## MRPS11 Mitochondrial ribosomal protein S11 in Chlorocebus sabaeus

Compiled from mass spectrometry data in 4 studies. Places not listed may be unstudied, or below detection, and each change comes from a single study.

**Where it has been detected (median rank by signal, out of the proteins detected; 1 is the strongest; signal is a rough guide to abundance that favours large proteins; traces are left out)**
COS-7 cells [no. 1400 of 7900 (1 study)]
Vero E6 cells [no. 2400 of 6100 (1 study)]
Vero E6 cells (Chlorocebus sabaeus with Severe acute respiratory syndrome coronavirus 2) [no. 2200 of 4400 (3 studies, 1800 to 3100)]

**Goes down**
SARS-CoV-2 infection (24 h) vs mock [Vero E6 African green monkey kidney cells]: 1.3x (n=3)